## RBX1, E3 ubiquitin-protein ligase RBX1 in Homo sapiens [P62877] (entries 1 to 278 of 556)

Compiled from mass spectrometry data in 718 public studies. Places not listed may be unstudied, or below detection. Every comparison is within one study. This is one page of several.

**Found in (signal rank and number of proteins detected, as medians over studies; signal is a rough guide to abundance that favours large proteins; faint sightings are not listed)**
• NLF cells [rank 200 of 3600 (1 study)]
• NBL-S cells [rank 290 of 3900 (1 study)]
• HEK293 Flp-In cells [rank 480 of 8400 (1 study)]
• blood [rank 310 of 3400 (1 study)]
• BEAS-2B cells [rank 400 of 2500 (1 study)]
• Flp-In 293 cells [rank 740 of 7700 (1 study)]
• SK-N-BE(2)-C cells [rank 600 of 4700 (1 study)]
• SK-MEL-2 cells [rank 730 of 6600 (1 study)]
• trophectoderm-like cells [rank 880 of 8600 (1 study)]
• colon cancer cells [rank 760 of 6100 (1 study)]
• lymphoma cell lines [rank 950 of 9100 (1 study)]
• red blood cells [rank 310 of 930 (1 study)]
• OCI cells [rank 550 of 2900 (1 study)]
• QH cells [rank 630 of 3500 (1 study)]
• iPSC-derived midbrain dopaminergic neurons [rank 880 of 6800 (2 studies, 780 to 970)]
• teratoma [rank 650 of 3400 (1 study)]
• CD4+ CAR-T cells [rank 810 of 5100 (1 study)]
• NCI-H23 cells [rank 950 of 6100 (2 studies, 650 to 1200)]
• OPM-2 cells [rank 1100 of 8100 (1 study)]
• LPS141 cells [rank 1000 of 6600 (1 study)]
• perirhinal cortex [rank 890 of 4900 (1 study)]
• EA.hy926 cells [rank 1200 of 7900 (2 studies, 930 to 1400)]
• SK-MEL-239 cells [rank 890 of 4700 (1 study)]
• coronary artery endothelial cells [rank 930 of 4700 (3 studies, 720 to 1900)]
• HAP1 cells [rank 1200 of 7300 (6 studies, 760 to 4000)]
• SW1463 cells [rank 1300 of 8600 (1 study)]
• leukemic stem/progenitor cells [rank 1200 of 7800 (1 study)]
• LP-1 cells [rank 1300 of 8100 (1 study)]
• mobilized peripheral blood CD34+ cells [rank 1300 of 8300 (1 study)]
• HCC1937 cells [rank 920 of 4100 (1 study)]
• Merkel cell carcinoma xenograft tumor (Homo sapiens with Mus musculus) [rank 1500 of 11000 (1 study)]
• Panc-1 cells [rank 1100 of 5900 (6 studies, 780 to 3200)]
• prostate cancer organoids [rank 1200 of 7100 (1 study)]
• neural stem cells [rank 1400 of 8400 (2 studies, 800 to 1900)]
• AC16 cells [rank 1200 of 6500 (2 studies, 910 to 1500)]
• T-REx-293 cells [rank 1300 of 7100 (2 studies, 560 to 2000)]
• HK-2 cells [rank 1000 of 4600 (2 studies, 590 to 1500)]
• frontal cortex [rank 1100 of 5300 (2 studies, 730 to 1500)]
• patient-derived glioblastoma cells [rank 980 of 4100 (1 study)]
• SK-BR-3 cells [rank 1000 of 4500 (2 studies, 720 to 1400)]
• A431 cells [rank 1200 of 6200 (4 studies, 560 to 3400)]
• articular chondrocytes [rank 1400 of 7200 (1 study)]
• brain endothelial cells [rank 1500 of 8500 (1 study)]
• endothelial colony forming cells [rank 1500 of 8300 (1 study)]
• MD55A3 cells [rank 1500 of 7700 (1 study)]
• A2780 cells [rank 1300 of 6100 (4 studies, 1200 to 2100)]
• KURAMOCHI cells [rank 1200 of 5100 (1 study)]
• BT-20 cells [rank 1100 of 4000 (1 study)]
• iPSC-derived midbrain progenitor cells [rank 1400 of 6700 (1 study)]
• cholangiocytes [rank 1400 of 7500 (1 study)]
• THP-1 macrophages [rank 1300 of 5500 (4 studies, 610 to 1800)]
• mammary epithelial and breast cancer cell lines [rank 1100 of 4300 (1 study)]
• SUM159PT cells [rank 1300 of 5400 (2 studies, 640 to 1900)]
• liver endothelial cells [rank 1600 of 8400 (1 study)]
• PANC-1 and stellate cell co-culture [rank 830 of 2200 (1 study)]
• NCI-H292 cells [rank 1400 of 6000 (1 study)]
• Huh7 xenograft tumor (Homo sapiens with Mus musculus) [rank 1200 of 4400 (1 study)]
• cardiac endothelial cells [rank 1700 of 8400 (1 study)]
• sperm [rank 1200 of 4500 (6 studies, 390 to 2800)]
• NCI-H2030 cells [rank 1400 of 5600 (2 studies, 950 to 1800)]
• SCC-25 cells [rank 1000 of 3300 (1 study)]
• ES-2 cells [rank 1300 of 4800 (1 study)]
• NT2 cells [rank 1400 of 6100 (2 studies, 1100 to 1800)]
• gingival fibroblasts (Homo sapiens with Human alphaherpesvirus 1) [rank 1300 of 5200 (1 study)]
• pluripotent stem cells [rank 1400 of 5600 (1 study)]
• Caco-2 cells [rank 1500 of 6800 (3 studies, 660 to 2000)]
• HEK293T cells [rank 1400 of 5600 (28 studies, middle half 920 to 2000)]
• BT-474 cells [rank 1700 of 8000 (2 studies, 680 to 2700)]
• BE(2)-C cells [rank 1100 of 3500 (1 study)]
• RCC4 cells [rank 1500 of 6300 (1 study)]
• cerebral organoids [rank 1600 of 6800 (5 studies, 1000 to 3200)]
• kidney endothelial cells [rank 1800 of 8500 (1 study)]
• lung endothelial cells [rank 1800 of 8500 (1 study)]
• jejunal enterocytes [rank 1500 of 6200 (1 study)]
• embryoid bodies [rank 1300 of 4700 (1 study)]
• OV81.2 cells [rank 1700 of 7200 (1 study)]
• SK-N-BE(2) cells [rank 1600 of 6600 (2 studies, 450 to 2700)]
• SUP-T1 cells [rank 1000 of 2700 (2 studies, 560 to 1500)]
• U2OS cells [rank 1400 of 5200 (12 studies, middle half 1100 to 2100)]
• frontal lobe [rank 1100 of 3000 (1 study)]
• NCI-H1650 cells [rank 1200 of 3300 (1 study)]
• blood outgrowth endothelial cells [rank 1800 of 8300 (1 study)]
• amniotic fluid cells [rank 1000 of 2700 (1 study)]
• HSC-6 cells [rank 1200 of 3200 (1 study)]
• CaOV3 cells [rank 1400 of 5000 (1 study)]
• MDA-MB-231 cells [rank 1300 of 4200 (19 studies, middle half 1100 to 1900)]
• tumor interstitial fluid [rank 970 of 2200 (1 study)]
• IGROV1 cells [rank 1500 of 5200 (1 study)]
• bone marrow mesenchymal progenitor cells [rank 1200 of 3500 (1 study)]
• Jurkat cells [rank 1700 of 6300 (16 studies, middle half 790 to 2500)]
• MEG-01 cells [rank 1800 of 7300 (2 studies, 910 to 2700)]
• OVSAHO cells [rank 1500 of 5000 (1 study)]
• SW620 cells [rank 1500 of 5000 (4 studies, 1300 to 2400)]
• HMC3 cells [rank 1900 of 8100 (2 studies, 1700 to 2000)]
• MV4-11 cells [rank 1600 of 5900 (4 studies, 560 to 3600)]
• anterior lens capsule [rank 1600 of 5500 (1 study)]
• neuroblastoma cells [rank 1100 of 2700 (2 studies, 840 to 1400)]
• PC-3 and PC-3M cells [rank 1100 of 2600 (1 study)]
• lung adenocarcinoma cells [rank 1800 of 7100 (2 studies, 1400 to 2300)]
• skin organoid epidermis [rank 1800 of 7100 (1 study)]
• skin tumor [rank 1800 of 6500 (1 study)]
• MCF10A cells [rank 1800 of 6800 (6 studies, 1300 to 2800)]
• hematopoietic stem cells [rank 1300 of 3500 (1 study)]
• dermal fibroblasts [rank 1700 of 5700 (7 studies, 1000 to 3000)]
• CA1 region of hippocampus [rank 1600 of 5300 (1 study)]
• skin fibroblasts [rank 1700 of 5700 (3 studies, 1100 to 1700)]
• PC-3 cells [rank 1900 of 7200 (4 studies, 1300 to 3200)]
• liver sinusoidal endothelial cells [rank 1800 of 6800 (1 study)]
• OVCAR-3 cells [rank 2100 of 8700 (2 studies, 1700 to 2500)]
• THP-1 cells [rank 1700 of 6000 (9 studies, middle half 960 to 2000)]
• entorhinal cortex [rank 1600 of 4800 (1 study)]
• HMEC-1 cells [rank 1300 of 3300 (1 study)]
• PSN1 cells [rank 2100 of 8900 (1 study)]
• HEK293 cells [rank 1800 of 6200 (36 studies, middle half 1100 to 2200)]
• MCF-7 cells [rank 1500 of 4700 (11 studies, middle half 1100 to 1900)]
• WM-266-4 cells [rank 1100 of 2500 (1 study)]
• substantia nigra [rank 1600 of 5000 (2 studies, 1200 to 2000)]
• hepatic progenitor cells [rank 1300 of 3400 (1 study)]
• Calu-3 cells (Homo sapiens with Severe acute respiratory syndrome coronavirus 2) [rank 2000 of 7500 (2 studies, 1900 to 2000)]
• PEO1 cells [rank 1800 of 6300 (1 study)]
• thymus [rank 1300 of 3100 (1 study)]
• LX-2 cells [rank 2000 of 7300 (2 studies, 870 to 3000)]
• myotubes [rank 1400 of 3700 (2 studies, 920 to 1800)]
• HUVEC [rank 1800 of 6300 (6 studies, 1300 to 2300)]
• JHOC-5 cells [rank 1900 of 6900 (2 studies, 1400 to 2400)]
• tear fluid [rank 1200 of 2700 (4 studies, 800 to 1400)]
• OE33 cells [rank 1600 of 4600 (2 studies, 890 to 2200)]
• umbilical vein endothelial cells [rank 1800 of 5900 (3 studies, 1500 to 3800)]
• ChiPS4 cells [rank 1400 of 3900 (1 study)]
• reticulocytes [rank 790 of 1200 (1 study)]
• HUVEC-CS cells [rank 1800 of 5900 (1 study)]
• HFF-1 cells [rank 1700 of 5400 (3 studies, 1400 to 2700)]
• iPS cells [rank 2000 of 7100 (2 studies, 1700 to 2400)]
• CD8+ CAR-T cells [rank 1900 of 6400 (1 study)]
• prostate [rank 1200 of 2500 (1 study)]
• MelJuSo cells [rank 1700 of 5000 (2 studies)]
• memory T cells [rank 1800 of 5500 (1 study)]
• adipose-derived stem cells [rank 1300 of 3100 (1 study)]
• endometrium [rank 1500 of 4000 (1 study)]
• T cells [rank 1500 of 4000 (3 studies, 1400 to 2000)]
• MIA PaCa-2 cells [rank 1900 of 6100 (9 studies, middle half 1500 to 2600)]
• H9 embryonic stem cells [rank 1600 of 4600 (1 study)]
• parietal cortex [rank 1500 of 3700 (1 study)]
• peripheral blood leukocytes [rank 1600 of 4100 (1 study)]
• cerebellum [rank 1500 of 3800 (3 studies, 1500 to 2600)]
• intestinal organoid monolayers (Homo sapiens with microbial community) [rank 1900 of 6300 (1 study)]
• umbilical cord blood [rank 1200 of 2200 (1 study)]
• imBMEP-A cells [rank 1500 of 3500 (1 study)]
• RPE1 cells [rank 1400 of 3000 (3 studies, 890 to 1700)]
• HT-1080 cells [rank 1700 of 4600 (4 studies, 470 to 4000)]
• U251 cells [rank 1900 of 5700 (2 studies, 1500 to 2200)]
• AGS cells [rank 1800 of 5300 (3 studies, 1600 to 2300)]
• trophoblast stem cells [rank 1800 of 5200 (2 studies, 1400 to 2200)]
• SaOS-2 cells [rank 2100 of 7000 (1 study)]
• QBI-293 cells [rank 2100 of 7000 (1 study)]
• iPSC-derived cardiomyocytes [rank 2000 of 6200 (3 studies, 1600 to 4600)]
• iPSC-derived astrocytes (Homo sapiens with JC polyomavirus) [rank 2200 of 7600 (1 study)]
• HCT116 cells [rank 1900 of 5700 (24 studies, middle half 1300 to 2600)]
• NCI-H660 cells [rank 2500 of 9500 (1 study)]
• iPSC-derived neurons [rank 2100 of 6600 (5 studies, 1300 to 3600)]
• aortic endothelial cells [rank 2000 of 6100 (2 studies, 1500 to 2500)]
• melanoma cells [rank 2000 of 6100 (2 studies, 1100 to 2900)]
• BJ-5ta cells [rank 2100 of 6400 (1 study)]
• femoral artery [rank 1600 of 3600 (1 study)]
• HPB-ALL cells [rank 1500 of 3200 (1 study)]
• naive T cells [rank 1900 of 5400 (1 study)]
• epidermis of skin equivalent [rank 1600 of 3700 (1 study)]
• HMy2.C1R cells [rank 2300 of 7700 (1 study)]
• CCRF-CEM cells [rank 1600 of 3600 (1 study)]
• mesenchymal stem cells [rank 1900 of 5400 (2 studies, 1800 to 2100)]
• SH-SY5Y cells [rank 2200 of 6800 (10 studies, middle half 1800 to 2500)]
• Hs 766T cells [rank 1200 of 2100 (1 study)]
• jejunal enteroids [rank 2200 of 6700 (1 study)]
• MKN cells [rank 1300 of 2200 (1 study)]
• SK-OV-3 cells [rank 1900 of 4800 (3 studies, 1500 to 2200)]
• ACHN cells [rank 1600 of 3400 (1 study)]
• SW480 cells [rank 2300 of 7200 (6 studies, 1400 to 3800)]
• A375 cells [rank 2000 of 5700 (10 studies, middle half 1900 to 3300)]
• Huh-7 Lunet cells [rank 1400 of 2700 (1 study)]
• K562 cells [rank 2100 of 6000 (18 studies, middle half 1300 to 3000)]
• SW480 and SW620 cells [rank 1600 of 3700 (1 study)]
• Caki-1 cells [rank 1600 of 3400 (1 study)]
• brain organoids (Homo sapiens with Oropouche virus) [rank 1900 of 5200 (1 study)]
• skeletal muscle myotubes [rank 1600 of 3400 (2 studies, 1400 to 1800)]
• cardiac fibroblasts [rank 1700 of 3900 (1 study)]
• colorectal tumor [rank 2300 of 7000 (2 studies, 1900 to 2700)]
• Caki-2 cells [rank 1600 of 3300 (1 study)]
• HepAD38 cells [rank 1800 of 4400 (1 study)]
• MOLT-16 cells [rank 1600 of 3400 (1 study)]
• HT-29 cells [rank 2200 of 6400 (4 studies, 1700 to 2400)]
• A1847 cells [rank 1800 of 4400 (1 study)]
• LOUCY cells [rank 1700 of 3600 (1 study)]
• glioblastoma cells [rank 2300 of 7200 (3 studies, 1800 to 2600)]
• SK-N-SH cells [rank 1600 of 3300 (1 study)]
• cultured cancer cells [rank 2500 of 8300 (1 study)]
• esophagus [rank 1300 of 2100 (1 study)]
• dorsolateral prefrontal cortex [rank 1500 of 2800 (1 study)]
• trophectoderm stem cells [rank 1500 of 3000 (1 study)]
• left atrium [rank 2000 of 5300 (1 study)]
• neural stem cell spheroids [rank 1400 of 2600 (1 study)]
• KARPAS-45 cells [rank 1600 of 3400 (1 study)]
• NIH:OVCAR-3 cells [rank 2000 of 4900 (1 study)]
• induced neurons [rank 2400 of 7600 (3 studies, 2200 to 3700)]
• granulosa cells [rank 1500 of 2700 (1 study)]
• H4 neuroglioma cells [rank 1700 of 3500 (1 study)]
• HSB-2 cells [rank 1600 of 3300 (1 study)]
• pancreatic stellate cells [rank 1400 of 2600 (2 studies, 500 to 2400)]
• head and neck squamous cell carcinoma tumor [rank 2700 of 9200 (1 study)]
• occipital cortex [rank 1700 of 3800 (1 study)]
• medulla oblongata [rank 1500 of 2900 (1 study)]
• skeletal muscle [rank 1600 of 3200 (5 studies, 870 to 3200)]
• ovarian tumor [rank 2400 of 7300 (3 studies, 1900 to 2900)]
• infected red blood cells (Plasmodium falciparum with Homo sapiens) [rank 1200 of 1900 (1 study)]
• DAOY cells [rank 2200 of 5900 (2 studies, 1300 to 3100)]
• PEER cells [rank 1700 of 3400 (1 study)]
• Capan-2 cells [rank 1400 of 2200 (1 study)]
• oral squamous cell carcinoma tissue [rank 1200 of 1700 (1 study)]
• T-ALL cells [rank 2500 of 7500 (1 study)]
• hippocampus [rank 2000 of 4700 (2 studies, 1600 to 2300)]
• MM.1S cells [rank 2300 of 6100 (6 studies, 1300 to 4000)]
• cardiac organoids [rank 2300 of 6600 (1 study)]
• H226 cells [rank 1600 of 3100 (1 study)]
• SK-N-SH cells (Homo sapiens with West Nile virus) [rank 1600 of 3200 (1 study)]
• iPSC-derived cardioids [rank 2000 of 4600 (1 study)]
• MDA-MB-435 cells [rank 1300 of 2000 (1 study)]
• OV231 cells [rank 2500 of 7200 (1 study)]
• Calu-3 cells [rank 2500 of 7400 (2 studies, 2300 to 2700)]
• iPSC-derived microglia [rank 2000 of 4500 (2 studies, 1400 to 2500)]
• retina [rank 1300 of 2100 (1 study)]
• CFPAC-1 cells [rank 1300 of 2100 (1 study)]
• OVCAR-8 cells [rank 2300 of 6000 (3 studies, 820 to 4600)]
• induced pluripotent stem cells [rank 2600 of 7500 (14 studies, middle half 1400 to 3200)]
• SUIT-2 cells [rank 1300 of 2100 (1 study)]
• LNCaP cells [rank 2300 of 6300 (5 studies, 1600 to 3100)]
• P12-ICHIKAWA cells [rank 1700 of 3300 (1 study)]
• HepG2 cells [rank 2400 of 6700 (13 studies, middle half 1500 to 2700)]
• A673 cells [rank 2400 of 6300 (1 study)]
• ovary [rank 1800 of 3600 (2 studies, 1200 to 2400)]
• HPAC cells [rank 1300 of 2000 (1 study)]
• ECRF24 cells [rank 1700 of 3300 (1 study)]
• Huh7 cells [rank 2600 of 7600 (7 studies, 550 to 4400)]
• HBEC3-KT cells [rank 2000 of 4600 (1 study)]
• T24 cells [rank 2300 of 5700 (3 studies, 640 to 3500)]
• lung [rank 2600 of 7300 (4 studies, 1900 to 4700)]
• sensorimotor cortex [rank 1700 of 3200 (1 study)]
• ALL-SIL cells [rank 1700 of 3300 (1 study)]
• myocardium [rank 2300 of 6000 (1 study)]
• jejunal mucosa [rank 2400 of 6400 (1 study)]
• honeycomb cyst airway [rank 1800 of 3500 (1 study)]
• middle temporal gyrus [rank 1700 of 3200 (1 study)]
• A549 cells [rank 2400 of 6400 (16 studies, middle half 2100 to 3200)]
• LNCaP-abl cells [rank 1300 of 1900 (1 study)]
• thoracic aorta [rank 2500 of 6800 (1 study)]
• lentoid bodies [rank 2800 of 8700 (1 study)]
• hTERT RPE-1 cells [rank 2400 of 6100 (2 studies, 1900 to 2800)]
• conventional CD4+ T cells [rank 1700 of 3000 (1 study)]
• THP-1 cells (Homo sapiens with Semliki Forest virus) [rank 2100 of 4900 (1 study)]
• WM239A cells [rank 2600 of 7200 (1 study)]
• SW48 cells [rank 1800 of 3400 (1 study)]
• kidney organoids [rank 2000 of 4200 (1 study)]
• 2102Ep cells [rank 1700 of 3200 (1 study)]
• adrenal gland [rank 1800 of 3600 (1 study)]
• SK-HEP-1 cells [rank 1800 of 3600 (1 study)]
• 293T cells [rank 2700 of 7600 (1 study)]
• peripheral blood AML blasts [rank 2300 of 5500 (1 study)]
• AsPC-1 cells [rank 2000 of 4000 (1 study)]
• Caco-2 cells (Homo sapiens with Severe acute respiratory syndrome coronavirus 2) [rank 2400 of 6100 (2 studies, 1600 to 3300)]
• hepatocyte-like cells [rank 1800 of 3300 (1 study)]
• ascending colon [rank 1500 of 2300 (1 study)]
• NUGC cells [rank 1500 of 2200 (1 study)]
• 293T cells (Homo sapiens with Severe acute respiratory syndrome coronavirus 2) [rank 2700 of 7600 (1 study)]
• RD cells [rank 2800 of 7700 (2 studies, 2700 to 2800)]
• RPTEC/TERT1 cells [rank 1800 of 3300 (2 studies, 1500 to 2100)]
• AML cells [rank 2500 of 6300 (2 studies, 1900 to 3100)]
• pericytes [rank 2600 of 6500 (1 study)]
• microglia [rank 2700 of 7200 (1 study)]
• Ramos cells [rank 2400 of 5500 (4 studies, 1400 to 3500)]
• LM3 cells [rank 2300 of 5300 (1 study)]